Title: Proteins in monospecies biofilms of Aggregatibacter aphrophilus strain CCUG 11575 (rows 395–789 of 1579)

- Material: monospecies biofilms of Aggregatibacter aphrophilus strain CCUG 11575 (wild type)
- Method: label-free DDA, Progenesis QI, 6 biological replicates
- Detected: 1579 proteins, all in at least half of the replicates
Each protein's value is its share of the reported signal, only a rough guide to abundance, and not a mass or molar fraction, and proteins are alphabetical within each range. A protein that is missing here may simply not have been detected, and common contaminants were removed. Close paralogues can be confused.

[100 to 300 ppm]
- accC – Biotin carboxylase [A0A448F8N7]
- accD – Acetyl-coenzyme A carboxylase carboxyl transferase subunit beta [A0A3M6P2X6]
- alaS – Alanine--tRNA ligase [A0A3M6NQT4]
- argG – Argininosuccinate synthase [A0A336NCM8]
- argS – Arginine--tRNA ligase [A0A3S4QSV5]
- aroG – Phospho-2-dehydro-3-deoxyheptonate aldolase [A0A3S4U081]
- aroK – Shikimate kinase [A0A0K1N1E4]
- asd – Aspartate-semialdehyde dehydrogenase [A0A0K1N063]
- asnC – Regulatory protein AsnC [A0A0K1N185]
- atpH – ATP synthase subunit delta [A0A3M6NRL7]
- bamD – Outer membrane protein assembly factor BamD [A0A369ZAB3]
- bamE – Outer membrane protein assembly factor BamE [A0A3M6NQS8]
- bioB – Biotin synthase [A0A0K1N379]
- birA – Biotin--protein ligase [A0A336N4M6]
- cas8c – Type I-C CRISPR-associated protein Cas8c/Csd1 [A0A3S5ECQ2]
- ccmE – Cytochrome c-type biogenesis protein CcmE [A0A0K1N213]
- cdd – Cytidine deaminase [A0A3M6P6R4]
- clpP – ATP-dependent Clp protease proteolytic subunit [A0A3M6P5R2]
- clpX – ATP-dependent Clp protease ATP-binding subunit ClpX [A0A3M6P5T7]
- cmk – Cytidylate kinase [A0A3M6PLQ3]
- cpdA – 3',5'-cyclic adenosine monophosphate phosphodiesterase CpdA [A0A3M6P5Q4]
- cpdB_1 – 2',3'-cyclic-nucleotide 2'-phosphodiesterase/3'-nucleotidase [A0A336N5V6]
- crp – cAMP regulatory protein [A0A369ZCK4]
- cydB – Cytochrome d ubiquinol oxidase subunit 2 [A0A336NCG3]
- cydC – Thiol reductant ABC exporter subunit CydC [A0A336N9A1]
- cysS – Cysteine--tRNA ligase [A0A336N5D7]
- dcd – dCTP deaminase [A0A448FBC8]
- def – Peptide deformylase [A0A0K1N176]
- der – GTPase Der [A0A336N369]
- dmlR – D-malate degradation protein R [A0A336N5D6]
- dnaA – Chromosomal replication initiator protein DnaA [A0A369ZDA6]
- DOL88_00170 – Uncharacterized protein [A0A3M6PPQ2]
- DOL88_00530 – RNA-binding transcriptional accessory protein [A0A3M6PPF1]
- DOL88_00565 – Protein-export membrane protein SecG [A0A3M6PLJ1]
- DOL88_00600 – Acyl-CoA thioester hydrolase YciA [A0A3S4QCF5]
- DOL88_00975 – YadA_anchor domain-containing protein [A0A3M6PMG9]
- DOL88_01030 – Aspartokinase [A0A3M6PJL1]
- DOL88_01065 – Membrane-bound lytic murein transglycosylase A [A0A448FBK6]
- DOL88_01235 – Methionine synthase [A0A336N624]
- DOL88_01460 – GMP/IMP nucleotidase [A0A336N901]
- DOL88_01630 – Thioredoxin-disulfide reductase [A0A3M6PHV7]
- DOL88_01660 – Uncharacterized protein [A0A3M6PJQ8]
- DOL88_01665 – DUF1439 domain-containing protein [A0A448FB82]
- DOL88_02045 – Uncharacterized protein [A0A3M6PGV8]
- DOL88_02155 – LTA synthase family protein [A0A3M6PH18]
- DOL88_02160 – NAD(P)H-dependent oxidoreductase [A0A3M6PJ52]
- DOL88_02190 – Transporter [A0A3S5ECS4]
- DOL88_02195 – Efflux RND transporter periplasmic adaptor subunit [A0A3M6PIN5]
- DOL88_02245 – Serine protease [A0A336NED3]
- DOL88_02290 – Phosphocarrier protein HPr [A0A336N4A8]
- DOL88_02310 – Thiol:disulfide interchange protein [A0A448F6X7]
- DOL88_02340 – Uncharacterized protein [A0A3M6PGC8]
- DOL88_02550 – Outer membrane protein slp [A0A3S4U0Q4]
- DOL88_02565 – Putative glucose-6-phosphate 1-epimerase [A0A3M6PGZ8]
- DOL88_02570 – Rhodanese-like domain-containing protein [A0A3M6PFM0]
- DOL88_02615 – Glutathione S-transferase family protein [A0A3M6PGZ6]
- DOL88_02635 – Co-chaperone YbbN [A0A3M6PH13]
- DOL88_02685 – Gfo/Idh/MocA family oxidoreductase [A0A0K1N168]
- DOL88_02900 – FAD-dependent oxidoreductase [A0A3M6PGR3]
- DOL88_03115 – Nitric-oxide reductase large subunit [A0A3M6PE51]
- DOL88_03190 – UDP-glucose 6-dehydrogenase [A0A336N2Q6]
- DOL88_03230 – Glycerate kinase [A0A3S4QTC0]
- DOL88_03240 – Metalloprotease PmbA [A0A3M6PFF8]
- DOL88_03265 – Phospholipid-binding protein MlaC [A0A3M6PEB3]
- DOL88_03735 – Carboxy terminal-processing peptidase [A0A336NA38]
- DOL88_03800 – Tellurite resistance methyltransferase TehB [A0A3S4U071]
- DOL88_03930 – (Fe-S)-binding protein [A0A336N5R6]
- DOL88_03945 – Iron permease [A0A3M6PDL9]
- DOL88_03970 – ABC transporter ATP-binding protein [A0A0K1N355]
- DOL88_03990 – Sel1 repeat family protein [A0A3M6PBU7]
- DOL88_04000 – XRE family transcriptional regulator [A0A3M6PDM8]
- DOL88_04100 – Sialic acid-binding protein [A0A3M6PDR5]
- DOL88_04450 – Uncharacterized protein [A0A3M6P822]
- DOL88_04645 – Signal peptidase I [A0A3M6P7I9]
- DOL88_04660 – TbpB_B_D domain-containing protein [A0A3M6P889]
- DOL88_04790 – Copper chaperone PCu(A)C [A0A336N7U7]
- DOL88_04870 – Sugar transporter [A0A3M6P6V7]
- DOL88_05065 – ROK family transcriptional regulator [A0A3M6P6L6]
- DOL88_05290 – GNAT family N-acetyltransferase [A0A3M6P6C7]
- DOL88_05465 – Lactase [A0A336N4Q8]
- DOL88_05525 – Sucrose-6-phosphate hydrolase [A0A3M6P605]
- DOL88_05545 – Aminopeptidase PepB [A0A3M6P5M0]
- DOL88_05615 – Cupin domain [A0A0K1N2F4]
- DOL88_05620 – U32 family peptidase [A0A3M6P5P5]
- DOL88_05630 – TonB-dependent siderophore receptor [A0A3M6P5N6]
- DOL88_05700 – TonB-dependent copper receptor [A0A336NBK6]
- DOL88_05910 – Type II and III secretion system protein family protein [A0A336NBF7]
- DOL88_05945 – Pilus assembly protein [A0A3M6P5S6]
- DOL88_06110 – Uncharacterized protein [A0A3M6P4M2]
- DOL88_06130 – Trimethylamine-N-oxide reductase [A0A3M6P4U1]
- DOL88_06175 – Stringent starvation protein A [A0A336N554]
- DOL88_06235 – Oxaloacetate decarboxylase beta chain [A0A3S4Q5Y4]
- DOL88_06280 – Hydrogenase 2 large subunit [A0A3M6P4M5]
- DOL88_06440 – Aminopeptidase N [A0A3S4TR02]
- DOL88_06470 – DUF4198 domain-containing protein [A0A0K1N3Q0]
- DOL88_06495 – Glycosyltransferase family 2 protein [A0A3M6P481]
- DOL88_06740 – Glycerol-3-phosphate dehydrogenase/oxidase [A0A3S4PZ40]
- DOL88_06890 – Efflux RND transporter periplasmic adaptor subunit [A0A336N6N8]
- DOL88_07125 – Nitrogen regulatory protein P-II [A0A336N4V4]
- DOL88_07655 [A0A3M6P1U9]
- DOL88_07675 – Aldehyde-alcohol dehydrogenase [A0A336N4R1]
- DOL88_08080 – Flavodoxin family protein [A0A448FBC9]
- DOL88_08175 – HAD family phosphatase [A0A3M6NSQ1]
- DOL88_08450 – Probable Fe(2+)-trafficking protein [A0A3M6NRT0]
- DOL88_08880 – PTS ascorbate-specific transporter subunit IIA [A0A3M6NR47]
- DOL88_08905 – Virulence factor SrfB [A0A3M6NR72]
- DOL88_08915 – Uncharacterized protein [A0A3M6NR63]
- DOL88_08920 – VWA domain-containing protein [A0A3M6NR98]
- DOL88_09010 – Uncharacterized protein [A0A3M6NRA3]
- DOL88_09275 – DUF2322 family protein [A0A3M6NR20]
- DOL88_09385 – Glyco_hydro_19_cat domain-containing protein [A0A336NBD1]
- DOL88_09585 – Uncharacterized protein [A0A3M6NQR0]
- DOL88_09855 – Uncharacterized protein [A0A3M6NQW2]
- DOL88_09920 – Surface-adhesin protein [A0A3S4RGI3]
- DOL88_10215 – PAAR domain-containing protein [A0A0K1N166]
- DOL88_10260 – Cytochrome c nitrite reductase pentaheme subunit [A0A3M6NLT9]
- DOL88_10270 – Lipoprotein [A0A336N6P8]
- DOL88_10380 – 2-dehydro-3-deoxy-phosphogluconate aldolase [A0A3M6NLX8]
- DOL88_10440 – Helix-turn-helix domain-containing protein [A0A336N6S8]
- DOL88_10480 – Type VI secretion system tip protein VgrG [A0A3M6NIH8]
- DOL88_10955 – Cold-shock protein [A0A0K1N260]
- DOL88_11010 – Long-chain fatty acid--CoA ligase [A0A3M6NIB0]
- DOL88_11070 – Class I SAM-dependent methyltransferase [A0A3M6NIC5]
- DOL88_11110 – Thiol:disulfide interchange protein [A0A336N2H1]
- DOL88_11140 – J domain-containing protein [A0A0K1N5Q2]
- DOL88_11245 – PTS maltose transporter subunit IIBC [A0A3M6NGM4]
- DPV99_00330 – Threonylcarbamoyl-AMP synthase [A0A369Z9X6]
- DPV99_02675 – Metal ABC transporter substrate-binding protein [A0A369ZB51]
- DPV99_02820 – Uncharacterized protein [A0A369ZCI8]
- DPV99_06570 – DUF1523 family protein [A0A369ZBU3]
- DPV99_07295 – ADP-ribose diphosphatase [A0A369Z8Z2]
- DPV99_08340 – PTS fructose transporter subunit EIIBC [A0A369ZA61]
- DPV99_08815 – Uncharacterized protein [A0A369Z7A8]
- DPV99_08835 – Acetolactate synthase [A0A336N458]
- DPV99_08885 – CDP-diacylglycerol--serine O-phosphatidyltransferase [A0A369ZA92]
- DPV99_09325 – Adenylosuccinate lyase [A0A369ZD13]
- DPV99_09815 – Serine acetyltransferase [A0A369Z9T3]
- DPV99_10075 – Phosphoglycolate phosphatase [A0A369Z565]
- DPV99_11480 – Oligopeptidase A [A0A336N7M4]
- DPV99_11605 – Lactate utilization protein C [A0A369Z8K9]
- eda – 2-dehydro-3-deoxy-phosphogluconate aldolase [A0A336NAX8]
- ettA – Energy-dependent translational throttle protein EttA [A0A3M6PK14]
- fabD – Malonyl CoA-acyl carrier protein transacylase [A0A3M6P2A1]
- fadR – Fatty acid metabolism regulator protein [A0A336NGW4]
- fdhE – Protein FdhE homolog [A0A3M6PE32]
- fdnG – Formate dehydrogenase-N subunit alpha [A0A3M6NSQ3]
- fdx – 2Fe-2S ferredoxin [A0A0K1N5R8]
- ffh – Signal recognition particle protein [A0A3M6P235]
- fldA – Flavodoxin [A0A0K1N3L5]
- focA – Formate channel 1 [A0A336NAN8]
- ftsH – ATP-dependent zinc metalloprotease FtsH [A0A3S4Q613]
- glgX – Glycogen debranching enzyme GlgX [A0A3M6PME6]
- glmU – Bifunctional protein GlmU [A0A3M6NIF3]
- glpT – Glycerol-3-phosphate transporter [A0A369Z8D8]
- gltS – Sodium/glutamate symporter [A0A3M6NQS6]
- glyQ – Glycine--tRNA ligase alpha subunit [A0A336ND63]
- gpsA – Glycerol-3-phosphate dehydrogenase [A0A3M6NRM7]
- gpt – Xanthine-guanine phosphoribosyltransferase [A0A336NAZ9]
- gyrA – DNA gyrase subunit A [A0A3M6PJU4]
- gyrB – DNA gyrase subunit B [A0A3M6NR62]
- hemE – Uroporphyrinogen decarboxylase [A0A336N6G8]
- hisA – 1-(5-phosphoribosyl)-5-[(5-phosphoribosylamino)methylideneamino] imidazole-4-carboxamide isomerase [A0A3M6NQV7]
- hisD – Histidinol dehydrogenase [A0A3M6NQV9]
- hisS – Histidine--tRNA ligase [A0A336NGS6]
- hldE – Bifunctional protein HldE [A0A3M6NSG9]
- hscA – Chaperone protein HscA homolog [A0A3M6P9K4]
- hslU – ATP-dependent protease ATPase subunit HslU [A0A336N9M4]
- htpG – Chaperone protein HtpG [A0A3M6P5M8]
- hycE – Hydrogenase large subunit [A0A3M6NS38]
- hyfA – Hydrogenase-4 component A [A0A336N5X6]
- icmF – Type VI secretion system membrane subunit TssM [A0A336N4I5]
- idhA – Inositol 2-dehydrogenase [A0A0K1N5Z4]
- ilvD – Dihydroxy-acid dehydratase [A0A336NDU5]
- iolC – 5-dehydro-2-deoxygluconokinase [A0A3M6P1Z4]
- ispG – 4-hydroxy-3-methylbut-2-en-1-yl diphosphate synthase (flavodoxin) [A0A369ZAM5]
- kdsA – 2-dehydro-3-deoxyphosphooctonate aldolase [A0A336N186]
- ldhA – 2-hydroxyacid dehydrogenase [A0A0K1N561]
- leuS – Leucine--tRNA ligase [A0A448F982]
- lptD – LPS-assembly protein LptD [A0A336N9J3]
- lysS – Lysine--tRNA ligase [A0A369Z7T4]
- malE_1 – Maltodextrin-binding protein [A0A336N780]
- menC – o-succinylbenzoate synthase [A0A3M6NI95]
- menD – 2-succinyl-5-enolpyruvyl-6-hydroxy-3-cyclohexene-1-carboxylate synthase [A0A3M6PGL7]
- metE – 5-methyltetrahydropteroyltriglutamate--homocysteine methyltransferase [A0A336N878]
- metG – Methionine--tRNA ligase [A0A3S5ECW9]
- metK – S-adenosylmethionine synthase [A0A336NGV4]
- mnmA – tRNA-specific 2-thiouridylase MnmA [A0A3M6PH39]
- mnmE – tRNA modification GTPase MnmE [A0A3M6NIB6]
- mnmG – tRNA uridine 5-carboxymethylaminomethyl modification enzyme MnmG [A0A3M6NRL6]
- mpl – UDP-N-acetylmuramate--L-alanyl-gamma-D-glutamyl-meso-2,6-diaminoheptandioate ligase [A0A336NCL6]
- mrcA_1 – DD-transpeptidase [A0A336N9F3]
- msbA – ATP-dependent lipid A-core flippase [A0A336N734]
- mscL – Large-conductance mechanosensitive channel [A0A0K1N297]
- mukB – Chromosome partition protein MukB [A0A3M6PLC9]
- murA – UDP-N-acetylglucosamine 1-carboxyvinyltransferase [A0A3M6PFC6]
- murB – UDP-N-acetylenolpyruvoylglucosamine reductase [A0A3M6NR35]
- nanA – N-acetylneuraminate lyase [A0A0K1N341]
- NCTC5906_00378 – O-Methyltransferase involved in polyketide biosynthesis [A0A3S4QQQ9]
- NCTC5906_00854 – Putative nicotinate phosphoribosyltransferase [A0A3S4PY18]
- NCTC5908_00794 – Uncharacterized protein conserved in bacteria [A0A336N3I4]
- NCTC5908_01182 – LemA family [A0A336N5T6]
- NCTC5908_02311 – Uncharacterized protein conserved in bacteria [A0A336N8K1]
- NCTC5908_02336 – Uncharacterized protein [A0A336N8U5]
- NCTC5908_02359 – Uncharacterized conserved protein [A0A336N838]
- NCTC5908_02730 – Uncharacterized protein conserved in bacteria [A0A336N9C7]
- ndk – Nucleoside diphosphate kinase [A0A336NBN2]
- nfsA – Oxygen-insensitive NADPH nitroreductase [A0A336N2M5]
- nikA – Nickel ABC transporter, nickel/metallophore periplasmic binding protein [A0A336NB85]
- nrdR – Transcriptional repressor NrdR [A0A0K1N4E9]
- nupX – Nucleoside permease [A0A0K1N059]
- nusB – Transcription antitermination protein NusB [A0A0K1N3J4]
- pcp – PAL cross-reacting lipoprotein [A0A336N1R1]
- pdxY – Pyridoxal kinase PdxY [A0A0K1N448]
- pepA – Probable cytosol aminopeptidase [A0A336N8M9]
- pepT – Peptidase T [A0A3M6PFB4]
- pgl – 6-phosphogluconolactonase [A0A3M6P6N2]
- pheS – Phenylalanine--tRNA ligase alpha subunit [A0A336N5A3]
- pheT – Phenylalanine--tRNA ligase beta subunit [A0A3M6P4W8]
- pilE1 – Pilin [A0A336N599]
- prfA – Peptide chain release factor 1 [A0A3M6PNP2]
- proS – Proline--tRNA ligase [A0A3M6NRE7]
- prs – Ribose-phosphate pyrophosphokinase [A0A3M6P284]
- purR – HTH-type transcriptional repressor PurR [A0A369ZA01]
- purT – Formate-dependent phosphoribosylglycinamide formyltransferase [A0A3M6NID8]
- putP – Sodium/proline symporter [A0A369ZF58]
- rhlB – ATP-dependent RNA helicase RhlB [A0A3M6P2C5]
- rho – Transcription termination factor Rho [A0A0K1N0Q4]
- ribA – GTP cyclohydrolase-2 [A0A3M6NRW7]
- ribE – Riboflavin synthase alpha chain [A0A336N980]
- rimM – Ribosome maturation factor RimM [A0A3M6PI22]
- rimP – Ribosome maturation factor RimP [A0A336N174]
- rlmB – 23S rRNA (guanosine-2'-O-)-methyltransferase RlmB [A0A336N7J3]
- rpmA – 50S ribosomal protein L27 [A0A0K1N544]
- rpmE – 50S ribosomal protein L31 [A0A0K1N1K5]
- rpoZ – DNA-directed RNA polymerase subunit omega [A0A0K1N5X6]
- rpsU – 30S ribosomal protein S21 [A0A0K1N2I7]
- secD – Protein translocase subunit SecD [A0A3M6P1T5]
- secF – Protein-export membrane protein SecF [A0A3M6P217]
- selA – L-seryl-tRNA(Sec) selenium transferase [A0A3M6NRH9]
- selB – Selenocysteine-specific translation elongation factor [A0A448F9T4]
- spkB – Pentapeptide repeat-containing protein [A0A0K1N0Q8]
- sppA – Protease 4 [A0A3M6PDK9]
- tatA – Sec-independent protein translocase protein TatA [A0A448F966]
- tgt – Queuine tRNA-ribosyltransferase [A0A336N282]
- topA – DNA topoisomerase 1 [A0A3M6P504]
- treB_2 – EIIBC-Tre [A0A336N9D1]
- trpS – Tryptophan--tRNA ligase [A0A336N8J7]
- tssK – Type VI secretion system baseplate subunit TssK [A0A3M6NR33]
- udk – Uridine kinase [A0A369Z907]
- usg – USG-1 protein [A0A336N5N7]
- valS – Valine--tRNA ligase [A0A3M6NR94]
- yadA_3 – Adhesin yadA [A0A336N4X4]
- yagU – Inner membrane protein yagU [A0A336NCU1]
- yajC – Sec translocon accessory complex subunit YajC [A0A369ZGD9]
- ybaB – Nucleoid-associated protein DOL88_00550 [A0A0K1N5X7]
- ygiW – Uncharacterized conserved protein [A0A336N4Z4]
- yhbJ – Nucleotide-binding protein NCTC5908_00509 [A0A336N552]
- zipA – Cell division protein ZipA [A0A3M6PHJ2]

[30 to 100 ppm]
- argH – Argininosuccinate lyase [A0A3M6NIA1]
- atpB – ATP synthase subunit a [A0A3M6NRI9]
- bamC – Outer membrane protein assembly factor BamC [A0A336N665]
- corA – Magnesium transport protein CorA [A0A448F8M4]
- cysJ – Sulfite reductase [A0A3M6P2A5]
- cysW_1 – Sulfate transport system permease protein CysW [A0A336N1R2]
- dapB – 4-hydroxy-tetrahydrodipicolinate reductase [A0A369ZAI8]
- degS – Outer membrane-stress sensor serine endopeptidase DegS [A0A3M6NSL9]
- DOL88_00005 – YadA_stalk domain-containing protein [A0A3M6PP27]
- DOL88_00100 – Uncharacterized protein [A0A3M6PR24]
- DOL88_00255 – UPF0283 membrane protein DOL88_00255 [A0A3M6PQW4]
- DOL88_00590 – Lytic murein transglycosylase [A0A336N2P2]
- DOL88_00645 – Acyl-[ACP]--phospholipid O-acyltransferase [A0A3M6PMD1]
- DOL88_00785 – Adhesin [A0A3M6PNT1]
- DOL88_00845 – Hydrogenase nickel incorporation protein HypB [A0A3M6PM65]
- DOL88_00935 – LPS assembly protein LptD [A0A3M6PLP1]
- DOL88_01860 – O-phosphoserine phosphohydrolase [A0A3M6PGQ6]
- DOL88_02110 – Xaa-Pro aminopeptidase [A0A336N9A6]
- DOL88_02140 – Pseudouridine synthase [A0A3M6PIG5]
- DOL88_02150 – Flavodoxin family protein [A0A3M6PGZ5]
- DOL88_02175 – YggT family protein [A0A336N6Z1]
- DOL88_02665 – Dimethyl sulfoxide reductase subunit A [A0A3M6PFK8]
- DOL88_02925 – Beta-ketoacyl-ACP synthase [A0A336NDS2]
- DOL88_03085 – Cytidine deaminase [A0A3M6PEI8]
- DOL88_03110 – Uncharacterized protein [A0A3M6PFD8]
- DOL88_03245 – UPF0307 protein DOL88_03245 [A0A3S4S5F5]
- DOL88_03315 – Cupin domain-containing protein [A0A3M6PEI9]
- DOL88_03350 – Guanosine-3',5'-bis(Diphosphate) 3'-diphosphatase [A0A3M6PEG7]
- DOL88_03385 – Site-specific DNA-methyltransferase (adenine-specific) [A0A3M6PFJ8]
- DOL88_03395 – DNA-binding protein [A0A3M6PFD3]
- DOL88_03740 – L,D-transpeptidase [A0A3M6PDI2]
- DOL88_04115 – PTS glucose transporter subunit IIBC [A0A3M6PC06]
- DOL88_04495 – Transmembrane protein [A0A336N9T4]
- DOL88_04730 – Folate-binding protein [A0A336N3J4]
- DOL88_04735 – YicC family protein [A0A336N4W1]
- DOL88_04900 – Antibiotic biosynthesis monooxygenase [A0A3M6P7W9]
- DOL88_05205 – Nif3-like dinuclear metal center hexameric protein [A0A336N8D3]
- DOL88_05285 – DUF1176 domain-containing protein [A0A3M6P6M1]
- DOL88_05520 – Glutathione S-transferase [A0A3M6P5V5]
- DOL88_06295 – Hydrogenase (acceptor) [A0A3M6P4Q7]
- DOL88_06380 – TolC family protein [A0A3M6P4W5]
- DOL88_06775 – Ferredoxin--NADP reductase [A0A3M6P2T6]
- DOL88_06895 – Formylglycinamide ribonucleotide amidotransferase [A0A3S4S5H6]
- DOL88_07660 [A0A3M6P1Z9]
- DOL88_07820 – Sulfate ABC transporter substrate-binding protein [A0A3M6NSK1]
- DOL88_07965 – PTS ascorbate transporter subunit IIC [A0A369ZBR6]
- DOL88_08735 – Rhodanese-like domain-containing protein [A0A3M6NRI8]
- DOL88_08835 – Carboxymuconolactone decarboxylase family protein [A0A3M6NRA4]
- DOL88_08970 – GrxA family glutaredoxin [A0A0K1N5I8]
- DOL88_09025 – Cytosine-specific methyltransferase [A0A3M6NR77]
- DOL88_09060 – DNA starvation/stationary phase protection protein [A0A3M6NRA1]
- DOL88_09205 – DotU family type IV/VI secretion system protein [A0A3M6NR51]
- DOL88_09210 – Type VI secretion protein [A0A3S4QA92]
- DOL88_09240 – Periplasmic nitrate reductase, electron transfer subunit [A0A3M6NR32]
- DOL88_09420 – Uncharacterized protein [A0A3M6NQY6]
- DOL88_09850 – Uncharacterized protein [A0A3M6NQW0]
- DOL88_10020 – DNA-binding protein [A0A3M6NM02]
- DOL88_10095 – Threonine synthase [A0A3M6NM13]
- DOL88_10135 – Adhesin [A0A3M6NM14]
- DOL88_10275 – DUF8095 domain-containing protein [A0A336N7M8]
- DOL88_10290 – DsbE family thiol:disulfide interchange protein [A0A3M6NLU0]
- DOL88_10465 – Alpha/beta hydrolase [A0A3M6NLX3]
- DOL88_10560 – Metalloprotease TldD [A0A3M6NII5]
- DOL88_10655 – Uncharacterized protein [A0A3M6NII0]
- DOL88_10690 – DUF4384 domain-containing protein [A0A336N5P8]
- DOL88_11220 – Uncharacterized protein [A0A3M6NGK9]
- DOL88_11400 – DUF4401 domain-containing protein [A0A3M6NGQ1]
- DOL88_11405 – MFS transporter [A0A3M6NGR9]
- DPV99_00010 – 5'-nucleotidase, lipoprotein e(P4) family [A0A369ZBQ3]
- DPV99_03320 – Uncharacterized protein [A0A369ZBI5]
- DPV99_05860 – Signal peptidase I [A0A369ZCX5]
- DPV99_08245 – DUF416 family protein [A0A369Z6D0]
- DPV99_08345 – Phosphofructokinase [A0A369Z6C6]
- DPV99_09205 – Cell division protein FtsX [A0A369Z9X9]
- DPV99_11030 – Hydrogenase 4 subunit B [A0A369Z7R3]
- DPV99_11585 – ABC transporter permease [A0A369Z3U1]
- dxs – 1-deoxy-D-xylulose-5-phosphate synthase [A0A336N9L7]
- engB – Probable GTP-binding protein EngB [A0A0K1N158]
- engD – Ribosome-binding ATPase YchF [A0A336NAS0]
- exbD – Biopolymer transport protein ExbD [A0A336N7F0]
- fabH – 3-oxoacyl-[acyl-carrier-protein] synthase 3 [A0A3S4Q061]
- fis – DNA-binding protein Fis [A0A0K1MZM0]
- fmt – Methionyl-tRNA formyltransferase [A0A3M6PLH4]
- frdC – Fumarate reductase subunit C [A0A336N6D9]
- galK – Galactokinase [A0A3M6P785]
- gmk – Guanylate kinase [A0A3S4RJ25]
- greA – Transcription elongation factor GreA [A0A0K1N4P8]
- hemN – Coproporphyrinogen-III oxidase [A0A336N6D3]
- hisE – Histidine biosynthesis bifunctional protein HisIE [A0A336N4L6]
- hpt – Hypoxanthine phosphoribosyltransferase [A0A448FBL4]
- hycG – Hydrogenase-3 component G [A0A0K1N4I1]
- infA – Translation initiation factor IF-1 [A0A3M6P567]
- infC – Translation initiation factor IF-3 [A0A336N7Z2]
- kdsB – 3-deoxy-manno-octulosonate cytidylyltransferase [A0A3M6P5X0]
- lolB – Outer-membrane lipoprotein LolB [A0A336NCA2]
- lolD – Lipoprotein-releasing system ATP-binding protein LolD [A0A0K1N6I3]
- lptA – Lipopolysaccharide export system protein LptA [A0A336N2M8]
- lptE – LPS-assembly lipoprotein LptE [A0A3M6NQZ4]
- lpxC – UDP-3-O-acyl-N-acetylglucosamine deacetylase [A0A369ZEN6]
- lpxD – UDP-3-O-acylglucosamine N-acyltransferase [A0A336N798]
- map – Methionine aminopeptidase [A0A3M6PD05]
- metN – Methionine import ATP-binding protein MetN [A0A336N9Q8]
- mgsA – Methylglyoxal synthase [A0A336N9Z1]
- miaB – tRNA-2-methylthio-N(6)-dimethylallyladenosine synthase [A0A336N2F4]
- mlaD – Outer membrane lipid asymmetry maintenance protein MlaD [A0A3M6PFY2]
- modA – Molybdate-binding periplasmic protein [A0A336N1D6]
- mog – Molybdopterin adenylyltransferase [A0A336N789]
- msrB – Multifunctional fusion protein [A0A3M6P2Q9]
- nanM – N-acetylneuraminate epimerase [A0A3M6PDM2]
- napA – Periplasmic nitrate reductase [A0A3M6NR29]
- NCTC5906_00686 – DUF4868 domain-containing protein [A0A448F7K8]
- NCTC5908_00519 – Transcriptional regulator BolA [A0A336N565]
- NCTC5908_02283 – Predicted transporter component [A0A336NHT4]
- nhaB – Na(+)/H(+) antiporter NhaB [A0A3S4TZK3]
- oadG – Probable oxaloacetate decarboxylase gamma chain [A0A3M6P4M4]
- obgE [A0A3M6NGT8]
- orn – Oligoribonuclease [A0A0K1N380]
- parC – DNA topoisomerase 4 subunit A [A0A3M6NRC1]
- pgaC – Poly-beta-1,6-N-acetyl-D-glucosamine synthase [A0A336N404]
- psd – Phosphatidylserine decarboxylase proenzyme [A0A336N788]
- purC – Phosphoribosylaminoimidazole-succinocarboxamide synthase [A0A0K1N303]
- purD – Phosphoribosylamine--glycine ligase [A0A336N6G3]
- purE – N5-carboxyaminoimidazole ribonucleotide mutase [A0A336N6J6]
- purM – Phosphoribosylformylglycinamidine cyclo-ligase [A0A336N3W9]
- rimO – Ribosomal protein S12 methylthiotransferase RimO [A0A369Z483]
- rpiA – Ribose-5-phosphate isomerase A [A0A369Z8R5]
- rpsN – 30S ribosomal protein S14 [A0A0K1N1B4]
- rsmG – Ribosomal RNA small subunit methyltransferase G [A0A3M6NRF5]
- surA – Peptidyl-prolyl cis-trans isomerase surA [A0A336NHD6]
- tolB – Tol-Pal system protein TolB [A0A3M6NGP5]
- tolQ – Tol-Pal system protein TolQ [A0A0K1N520]
- tolR – Tol-Pal system protein TolR [A0A336N692]
- trxB – Thioredoxin reductase [A0A369Z5N3]
- xseB – Exodeoxyribonuclease 7 small subunit [A0A0K1N4B9]
- xthA – Exodeoxyribonuclease III [A0A0K1N3D9]
- ybbJ – Inner membrane protein ybbJ [A0A336N1J9]
- yfgD – Arsenate reductase [A0A3S4TQG3]